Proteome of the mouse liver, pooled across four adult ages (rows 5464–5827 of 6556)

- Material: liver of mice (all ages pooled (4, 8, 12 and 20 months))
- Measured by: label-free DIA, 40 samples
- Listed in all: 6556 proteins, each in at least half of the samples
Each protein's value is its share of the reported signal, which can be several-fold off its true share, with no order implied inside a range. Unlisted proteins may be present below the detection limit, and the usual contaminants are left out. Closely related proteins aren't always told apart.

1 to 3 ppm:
- Aatk
- Abcc9
- Abl2
- Ablim2
- Actn2
- Adgrl4
- Adprm
- Adra1b
- Afg2a
- Ago1
- Agps
- Ahdc1
- Alg10b
- Ambra1
- Ankrd13a
- Antxr2
- Arap1
- Arhgap45
- Arhgap5
- Arid2
- Ascc1
- Asxl2
- Atp6ap2
- Bcam
- Bles03
- Bop1
- Borcs8
- Brap
- Bzw2
- C1ra
- C8b
- Ca1
- Cacna2d1
- Cadm4
- Camk2n1
- Carm1
- Cars2
- Casp1
- Cbr3
- Ccdc127
- Ccdc28a
- Cd209b
- Cdc123
- Cdc42ep5
- Cdkn2aipnl
- Celf2
- Cfhr1
- Cfp
- Ciao3
- Cir1
- Clca3a1
- Clcn2
- Clec7a
- Cln5
- Clstn3
- Cnksr3
- Cnot10
- Cnot9
- Coil
- Col12a1
- Commd7
- Cpb2
- Cpn1
- Crlf2
- Crlf3
- Crygn
- Csf1r
- Ctla2a
- Ctps1
- Ctps2
- Cwf19l1
- Cyb5d2
- Cyp4a12b
- Dalrd3
- Ddx18
- Ddx24
- Degs1
- Dgat2
- Dis3l
- Dnajc10
- Dnajc16
- Dnajc22
- Dnajc25
- Dolk
- Dolpp1
- Dph5
- Dvl2
- Dym
- Dysf
- Eaf1
- Ear1
- Ecd
- Ecscr
- Eed
- Eef2k
- Ehd2
- Ehmt2
- Eipr1
- Elp5
- Ep300
- Erg
- Erich1
- Etnk1
- Exosc1
- Exosc4
- F13b
- Fabp7
- Fam126a
- Fam149b1
- Fam76b
- Fam89b
- Fam91a1
- Fbxo4
- Flt4
- Fto
- Garem1
- Gata4
- Gatb
- Gbp6
- Gca
- Get4
- Glipr2
- Gm11437
- Gpatch2l
- Gpatch4
- Gpc1
- Gspt2
- Gtf3c1
- Hck
- Hdac10
- Hddc2
- Hebp2
- Hexim2
- Hltf
- Hmg20b
- Hmga2
- Hspa2
- Ibtk
- Ice1
- Ifi207
- Ighv1-76
- Ighv7-3
- Iglc1
- Il10rb
- Inpp5b
- Ints3
- Irf2bp1
- Itch
- Itga2b
- Itga7
- Itgb5
- Jak1
- Klc2
- Kmt2d
- Lama4
- Lig3
- Lman2l
- Lmbrd1
- Lpl
- Lsamp
- Map1b
- Map3k11
- Mblac2
- Me2
- Med13
- Megf9
- Metap1d
- Mettl18
- Mfsd3
- Mios
- Mlkl
- Mllt10
- Mphosph8
- Mrpl33
- Mrpl51
- Msh2
- Mtr
- Myorg
- Nanp
- Nbas
- Nbr1
- Ncf1
- Ncoa5
- Ncoa6
- Ndufaf6
- Nek3
- Nfkbia
- Nfx1
- Nfxl1
- Npl
- Npr1
- Nsd1
- Ntpcr
- Nudt6
- Nup133
- Nvl
- Oas1a
- Osbpl11
- Pak1ip1
- Pank2
- Pank4
- Parp14
- Pcdh12
- Pcsk1n
- Pcsk5
- Pde4c
- Pdf
- Pelp1
- Per1
- Pes1
- Pfkp
- Phf2
- Phykpl
- Pigt
- Pih1d1
- Pip4p2
- Plpp1
- Plscr3
- Plxnb1
- Pmf1
- Poglut3
- Polr2e
- Ppan
- Ppil2
- Ppil3
- Ppp1r16a
- Ppp1r1b
- Ppp1r3b
- Ppp2r3a
- Ppp2r5c
- Prkca
- Prorp
- Psmg3
- Ptp4a1
- Ptpn23
- Ptpn9
- Pyroxd2
- Q9D9H8 (Mitochondrial protein C2orf69 homolog)
- Qsox1
- Rab3gap1
- Rabgap1
- Ralb
- Rap2b
- Rapgef2
- Rapgef6
- Rbbp5
- Rbm7
- Rchy1
- Rcor1
- Rel
- Rell1
- Renbp
- Rfx5
- Rhbdf1
- Rictor
- Ring1
- Rmc1
- Rnaseh2b
- Rnf11
- Rnf123
- Rnf135
- Rnf169
- Rnf170
- Rpa1
- Rpusd3
- Rrm1
- Rrp36
- RtcA
- Sdr42e1
- Sec11c
- Senp7
- Serpina1c
- Sgf29
- Sharpin
- Shld2
- Shoc2
- Shroom3
- Sirt4
- Slc16a7
- Slc25a25
- Slc30a10
- Slc4a2
- Smad1
- Smcr8
- Smdt1
- Smn1
- Smpd4
- Snx17
- Sp3
- Specc1
- Spg21
- Srbd1
- Stambp
- Stradb
- Stx2
- Sult5a1
- Sympk
- Syn2
- Tab2
- Tada3
- Taf8
- Tasor
- Tbc1d2b
- Tbl1xr1
- Tepsin
- Tgfb1i1
- Tgs1
- Tgtp2/Tgtp1
- Thoc1
- Thoc7
- Timd4
- Tle3
- Tlk1
- Tm6sf2
- Tmcc3
- Tmem115
- Tmem131
- Tmem186
- Tmem260
- Tmem30b
- Tmem63a
- Tmem86b
- Tmtc3
- Tnfaip8
- Tnk2
- Tnpo2
- Trappc2
- Treml1
- Trex1
- Trim21
- Trim47
- Trio
- Trmu
- Tsen34
- Tspan7
- Tsr1
- Twf2
- Tyw1
- Ubr5
- Uimc1
- Unc45a
- Ushbp1
- Usp33
- Vcam1
- Vmac
- Vps13a
- Washc4
- Wdr12
- Wdr7
- Wdr70
- Wdr81
- Wdr82
- Wipi1
- Wwp1
- Xpc
- Xrcc1
- Yipf6
- Zbtb21
- Zfand3
- Zfp825
- Zfyve21
- Znf428
- Znf629
- Znf655